# Chlorocebus sabaeus DCAKD, Dephospho-CoA kinase domain containing [A0A0D9QUI4]

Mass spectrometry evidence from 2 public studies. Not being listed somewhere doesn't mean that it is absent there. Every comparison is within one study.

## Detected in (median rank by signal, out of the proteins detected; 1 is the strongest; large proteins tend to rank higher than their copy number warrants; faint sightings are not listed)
Vero E6 cells [#2600 of 4000 (1 study)]
Vero E6 cells (Chlorocebus sabaeus with Severe acute respiratory syndrome coronavirus 2) [#3000 of 4300 (1 study)]
COS-7 cells [#4500 of 7900 (1 study)]